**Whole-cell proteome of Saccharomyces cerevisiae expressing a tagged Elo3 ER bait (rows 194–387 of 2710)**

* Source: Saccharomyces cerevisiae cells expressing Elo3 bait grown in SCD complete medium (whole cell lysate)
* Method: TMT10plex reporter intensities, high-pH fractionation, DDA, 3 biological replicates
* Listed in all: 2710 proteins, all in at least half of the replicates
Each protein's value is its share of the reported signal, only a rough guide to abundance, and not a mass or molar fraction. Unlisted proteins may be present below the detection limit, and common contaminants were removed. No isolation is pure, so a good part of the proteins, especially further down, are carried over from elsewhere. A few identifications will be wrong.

194. RPS15, Small ribosomal subunit protein uS19 [Q01855] | 0.11%
195. ATP1, ATP synthase subunit alpha, mitochondrial [P07251] | 0.11%
196. SAM2, S-adenosylmethionine synthase 2 [P19358] | 0.11%
197. YRA1, RNA annealing protein YRA1 [Q12159] | 0.11%
198. PUP2, Proteasome subunit alpha type-5 [P32379] | 0.1%
199. LAT1, Dihydrolipoyllysine-residue acetyltransferase component of pyruvate dehydrogenase complex, mitochondrial [P12695] | 0.1%
200. ADE13, Adenylosuccinate lyase [Q05911] | 0.1%
201. ATP3, ATP synthase subunit gamma, mitochondrial [P38077] | 0.1%
202. TEF4, Elongation factor 1-gamma 2 [P36008] | 0.1%
203. EFB1, Elongation factor 1-beta [P32471] | 0.1%
204. VMA13, V-type proton ATPase subunit H [P41807] | 0.1%
205. NOP56, Nucleolar protein 56 [Q12460] | 0.1%
206. EGD1, Nascent polypeptide-associated complex subunit beta-1 [Q02642] | 0.099%
207. OXP1, 5-oxoprolinase [P28273] | 0.099%
208. CPR6, Peptidyl-prolyl cis-trans isomerase CPR6 [P53691] | 0.099%
209. ALD5, Aldehyde dehydrogenase 5, mitochondrial [P40047] | 0.098%
210. ZPR1, Zinc finger chaperone ZPR1 [P53303] | 0.098%
211. GLO3, ADP-ribosylation factor GTPase-activating protein GLO3 [P38682] | 0.098%
212. RVB2, RuvB-like protein 2 [Q12464] | 0.098%
213. DPS1, Aspartate--tRNA ligase, cytoplasmic [P04802] | 0.098%
214. UBP6, Ubiquitin carboxyl-terminal hydrolase 6 [P43593] | 0.098%
215. APE2, Aminopeptidase 2, mitochondrial [P32454] | 0.097%
216. RPL16B, Large ribosomal subunit protein uL13B [P26785] | 0.097%
217. RPO31, DNA-directed RNA polymerase III subunit RPC1 [P04051] | 0.097%
218. RPL34B, Large ribosomal subunit protein eL34B [P40525] | 0.097%
219. FUR1, Uracil phosphoribosyltransferase [P18562] | 0.096%
220. RPA135, DNA-directed RNA polymerase I subunit RPA135 [P22138] | 0.096%
221. MLP1, Protein MLP1 [Q02455] | 0.095%
222. WRS1, Tryptophan--tRNA ligase, cytoplasmic [Q12109] | 0.095%
223. CBF5, H/ACA ribonucleoprotein complex subunit CBF5 [P33322] | 0.095%
224. TRP5, Tryptophan synthase [P00931] | 0.095%
225. ACO2, Homocitrate dehydratase, mitochondrial [P39533] | 0.095%
226. SEC14, SEC14 cytosolic factor [P24280] | 0.094%
227. GCN20, Protein GCN20 [P43535] | 0.094%
228. SCL1, Proteasome subunit alpha type-1 [P21243] | 0.094%
229. DYS1, Deoxyhypusine synthase [P38791] | 0.093%
230. ERG6, Sterol 24-C-methyltransferase ERG6 [P25087] | 0.093%
231. BMH1, Protein BMH1 [P29311] | 0.093%
232. RPL16A, Large ribosomal subunit protein uL13A [P26784] | 0.093%
233. SER1, Phosphoserine aminotransferase [P33330] | 0.093%
234. GRE3, NADPH-dependent aldose reductase GRE3 [P38715] | 0.093%
235. MET10, Sulfite reductase [NADPH] flavoprotein component [P39692] | 0.093%
236. GDH1, NADP-specific glutamate dehydrogenase 1 [P07262] | 0.092%
237. RPL18A, Large ribosomal subunit protein eL18A [P0CX49] | 0.092%
238. RPB2, DNA-directed RNA polymerase II subunit RPB2 [P08518] | 0.092%
239. ILV5, Ketol-acid reductoisomerase, mitochondrial [P06168] | 0.092%
240. GCD11, Eukaryotic translation initiation factor 2 subunit gamma [P32481] | 0.092%
241. NMA111, Pro-apoptotic serine protease NMA111 [P53920] | 0.092%
242. GPH1, Glycogen phosphorylase [P06738] | 0.092%
243. RNR4, Ribonucleoside-diphosphate reductase small chain 2 [P49723] | 0.092%
244. APA1, Protein APA1 [P16550] | 0.092%
245. YNL247W, Cysteine--tRNA ligase [P53852] | 0.092%
246. MET14, Adenylyl-sulfate kinase [Q02196] | 0.091%
247. FAA1, Long-chain-fatty-acid--CoA ligase 1 [P30624] | 0.09%
248. VMA10, V-type proton ATPase subunit G [P48836] | 0.09%
249. ACT1, Actin [P60010] | 0.09%
250. RPL26B, Large ribosomal subunit protein uL24B [P53221] | 0.09%
251. TUP1, General transcriptional corepressor TUP1 [P16649] | 0.089%
252. CUE5, Ubiquitin-binding protein CUE5 [Q08412] | 0.089%
253. PAN1, Actin cytoskeleton-regulatory complex protein PAN1 [P32521] | 0.089%
254. GPP1, Glycerol-1-phosphate phosphohydrolase 1 [P41277] | 0.088%
255. PRD1, Saccharolysin [P25375] | 0.087%
256. ARO1, Pentafunctional AROM polypeptide [P08566] | 0.087%
257. NPL3, Serine/arginine (SR)-type shuttling mRNA binding protein NPL3 [Q01560] | 0.087%
258. TIF5, Eukaryotic translation initiation factor 5 [P38431] | 0.086%
259. NIC96, Nucleoporin NIC96 [P34077] | 0.086%
260. ERG20, Farnesyl pyrophosphate synthase [P08524] | 0.085%
261. BBC1, Myosin tail region-interacting protein MTI1 [P47068] | 0.085%
262. XRN1, 5'-3' exoribonuclease 1 [P22147] | 0.085%
263. YPR1, Aldehyde reductase YPR1 [Q12458] | 0.085%
264. EBP2, rRNA-processing protein EBP2 [P36049] | 0.084%
265. AHP1, Peroxiredoxin AHP1 [P38013] | 0.084%
266. INP53, Polyphosphatidylinositol phosphatase INP53 [Q12271] | 0.084%
267. RAD23, UV excision repair protein RAD23 [P32628] | 0.083%
268. RRP12, Ribosomal RNA-processing protein 12 [Q12754] | 0.083%
269. VIP1, Inositol hexakisphosphate and diphosphoinositol-pentakisphosphate kinase [Q06685] | 0.082%
270. USO1, Intracellular protein transport protein USO1 [P25386] | 0.082%
271. SEC13, Protein transport protein SEC13 [Q04491] | 0.082%
272. CIT1, Citrate synthase, mitochondrial [P00890] | 0.082%
273. TSL1, Trehalose synthase complex regulatory subunit TSL1 [P38427] | 0.082%
274. SEC16, COPII coat assembly protein SEC16 [P48415] | 0.081%
275. AAP1, Alanine/arginine aminopeptidase [P37898] | 0.081%
276. YGR054W, Eukaryotic translation initiation factor 2A [P53235] | 0.081%
277. RPS5, Small ribosomal subunit protein uS7 [P26783] | 0.081%
278. APE3, Aminopeptidase Y [P37302] | 0.081%
279. SSE2, Heat shock protein homolog SSE2 [P32590] | 0.081%
280. LAS21, GPI ethanolamine phosphate transferase 2 [P40367] | 0.081%
281. RPS24A, Small ribosomal subunit protein eS24A [P0CX31] | 0.08%
282. CDC33, Eukaryotic translation initiation factor 4E [P07260] | 0.08%
283. TOP2, DNA topoisomerase 2 [P06786] | 0.08%
284. CDC39, General negative regulator of transcription subunit 1 [P25655] | 0.08%
285. LYS12, Homoisocitrate dehydrogenase, mitochondrial [P40495] | 0.079%
286. MLP2, Protein MLP2 [P40457] | 0.079%
287. TDH1, Glyceraldehyde-3-phosphate dehydrogenase 1 [P00360] | 0.079%
288. YMR226C, NADP-dependent 3-hydroxy acid dehydrogenase [Q05016] | 0.079%
289. UTP22, U3 small nucleolar RNA-associated protein 22 [P53254] | 0.078%
290. TCP1, T-complex protein 1 subunit alpha [P12612] | 0.078%
291. KRE33, RNA cytidine acetyltransferase [P53914] | 0.078%
292. DUG1, Cys-Gly metallodipeptidase DUG1 [P43616] | 0.078%
293. YMR027W, Damage-control phosphatase YMR027W [Q04371] | 0.078%
294. RPS27A, Small ribosomal subunit protein eS27A [P35997] | 0.078%
295. MVD1, Diphosphomevalonate decarboxylase [P32377] | 0.078%
296. MSH2, DNA mismatch repair protein MSH2 [P25847] | 0.078%
297. BEM2, GTPase-activating protein BEM2/IPL2 [P39960] | 0.078%
298. NOP12, Nucleolar protein 12 [Q08208] | 0.078%
299. DBP3, ATP-dependent RNA helicase DBP3 [P20447] | 0.077%
300. RPS13, Small ribosomal subunit protein uS15 [P05756] | 0.077%
301. SMC1, Structural maintenance of chromosomes protein 1 [P32908] | 0.077%
302. PYP1, Polyol phosphate phosphatase PYP1 [P53981] | 0.077%
303. TIF35, Eukaryotic translation initiation factor 3 subunit G [Q04067] | 0.077%
304. BNA6, Nicotinate-nucleotide pyrophosphorylase [carboxylating] [P43619] | 0.077%
305. TOM70, Mitochondrial import receptor subunit TOM70 [P07213] | 0.077%
306. MRD1, Multiple RNA-binding domain-containing protein 1 [Q06106] | 0.077%
307. EMW1, Essential for maintenance of the cell wall protein 1 [P42842] | 0.077%
308. NOG1, Nucleolar GTP-binding protein 1 [Q02892] | 0.077%
309. RQC2, Ribosome quality control complex subunit 2 [Q12532] | 0.077%
310. HSP82, ATP-dependent molecular chaperone HSP82 [P02829] | 0.076%
311. YLR179C, Uncharacterized protein YLR179C [Q06252] | 0.076%
312. PMI40, Mannose-6-phosphate isomerase [P29952] | 0.076%
313. RVB1, RuvB-like protein 1 [Q03940] | 0.076%
314. NOP2, 25S rRNA (cytosine(2870)-C(5))-methyltransferase [P40991] | 0.076%
315. CRM1, Exportin-1 [P30822] | 0.076%
316. DLD3, D-2-hydroxyglutarate--pyruvate transhydrogenase DLD3 [P39976] | 0.076%
317. QCR2, Cytochrome b-c1 complex subunit 2, mitochondrial [P07257] | 0.075%
318. HSP78, Heat shock protein 78, mitochondrial [P33416] | 0.075%
319. ZWF1, Glucose-6-phosphate 1-dehydrogenase [P11412] | 0.075%
320. ARO3, Phospho-2-dehydro-3-deoxyheptonate aldolase, phenylalanine-inhibited [P14843] | 0.075%
321. FUM1, Fumarate hydratase, mitochondrial [P08417] | 0.075%
322. FRA1, Putative Xaa-Pro aminopeptidase FRA1 [Q07825] | 0.075%
323. AMD1, AMP deaminase [P15274] | 0.074%
324. ALD4, Potassium-activated aldehyde dehydrogenase, mitochondrial [P46367] | 0.074%
325. GAS1, 1,3-beta-glucanosyltransferase GAS1 [P22146] | 0.074%
326. RPL12A, Large ribosomal subunit protein uL11A [P0CX53] | 0.073%
327. RPL2A, Large ribosomal subunit protein uL2A [P0CX45] | 0.073%
328. ADE16, Bifunctional purine biosynthesis protein ADE16 [P54113] | 0.073%
329. SEC26, Coatomer subunit beta [P41810] | 0.073%
330. TOP1, DNA topoisomerase 1 [P04786] | 0.073%
331. KAP123, Importin subunit beta-4 [P40069] | 0.072%
332. CIC1, Proteasome-interacting protein CIC1 [P38779] | 0.072%
333. LPD1, Dihydrolipoyl dehydrogenase, mitochondrial [P09624] | 0.072%
334. NHP2, H/ACA ribonucleoprotein complex subunit NHP2 [P32495] | 0.072%
335. TY2B-LR1, Transposon Ty2-LR1 Gag-Pol polyprotein [P0C2J3] | 0.072%
336. PUT2, Delta-1-pyrroline-5-carboxylate dehydrogenase, mitochondrial [P07275] | 0.072%
337. SPT16, FACT complex subunit SPT16 [P32558] | 0.072%
338. PDX1, Pyruvate dehydrogenase complex protein X component, mitochondrial [P16451] | 0.072%
339. CPA1, Carbamoyl phosphate synthase arginine-specific small chain [P07258] | 0.072%
340. ASN1, Asparagine synthetase [glutamine-hydrolyzing] 1 [P49089] | 0.072%
341. SEC24, Protein transport protein SEC24 [P40482] | 0.071%
342. RTS1, Serine/threonine-protein phosphatase 2A 56 kDa regulatory subunit delta isoform [P38903] | 0.071%
343. DBP5, ATP-dependent RNA helicase DBP5 [P20449] | 0.071%
344. ASC1, Small ribosomal subunit protein RACK1 [P38011] | 0.071%
345. TRP2, Anthranilate synthase component 1 [P00899] | 0.071%
346. GVP36, Protein GVP36 [P40531] | 0.07%
347. SUP45, Eukaryotic peptide chain release factor subunit 1 [P12385] | 0.07%
348. TRR1, Thioredoxin reductase 1 [P29509] | 0.07%
349. RPN5, 26S proteasome regulatory subunit RPN5 [Q12250] | 0.07%
350. GIS2, Zinc finger protein GIS2 [P53849] | 0.07%
351. DHH1, ATP-dependent RNA helicase DHH1 [P39517] | 0.07%
352. RPS1B, Small ribosomal subunit protein eS1B [P23248] | 0.07%
353. ABF2, ARS-binding factor 2, mitochondrial [Q02486] | 0.07%
354. RFA1, Replication factor A protein 1 [P22336] | 0.07%
355. MAP1, Methionine aminopeptidase 1 [Q01662] | 0.069%
356. HXK1, Hexokinase-1 [P04806] | 0.069%
357. NUM1, Nuclear migration protein NUM1 [Q00402] | 0.069%
358. PWP1, Periodic tryptophan protein 1 [P21304] | 0.069%
359. SRP54, Signal recognition particle subunit SRP54 [P20424] | 0.069%
360. HMO1, High mobility group protein 1 [Q03973] | 0.069%
361. SEC65, Signal recognition particle subunit SEC65 [P29478] | 0.069%
362. PYC2, Pyruvate carboxylase 2 [P32327] | 0.069%
363. LAP2, Leucine aminopeptidase 2 [Q10740] | 0.068%
364. SCD6, Protein SCD6 [P45978] | 0.068%
365. SHP1, UBX domain-containing protein 1 [P34223] | 0.068%
366. PGM2, Phosphoglucomutase 2 [P37012] | 0.068%
367. YER156C, MYG1 protein YER156C [P40093] | 0.068%
368. RPT6, 26S proteasome regulatory subunit 8 homolog [Q01939] | 0.068%
369. CCT7, T-complex protein 1 subunit eta [P42943] | 0.068%
370. PMA1, Plasma membrane ATPase 1 [P05030] | 0.068%
371. PRO3, Pyrroline-5-carboxylate reductase [P32263] | 0.068%
372. IKI3, Elongator complex protein 1 [Q06706] | 0.068%
373. HHT1, Histone H3 [P61830] | 0.068%
374. PRS5, Ribose-phosphate pyrophosphokinase 5 [Q12265] | 0.068%
375. AIM9, Altered inheritance of mitochondria protein 9, mitochondrial [P40053] | 0.067%
376. EGD2, Nascent polypeptide-associated complex subunit alpha [P38879] | 0.067%
377. RPS1A, Small ribosomal subunit protein eS1A [P33442] | 0.067%
378. CCT4, T-complex protein 1 subunit delta [P39078] | 0.067%
379. YJL068C, S-formylglutathione hydrolase [P40363] | 0.067%
380. SEC23, Protein transport protein SEC23 [P15303] | 0.067%
381. YTA12, Mitochondrial inner membrane m-AAA protease component YTA12 [P40341] | 0.067%
382. VMA5, V-type proton ATPase subunit C [P31412] | 0.066%
383. NSP1, Nucleoporin NSP1 [P14907] | 0.066%
384. RPS25B, Small ribosomal subunit protein eS25B [P0C0T4] | 0.066%
385. UTP7, U3 small nucleolar RNA-associated protein 7 [P40055] | 0.066%
386. RNR1, Ribonucleoside-diphosphate reductase large chain 1 [P21524] | 0.066%
387. NPT1, Nicotinate phosphoribosyltransferase [P39683] | 0.066%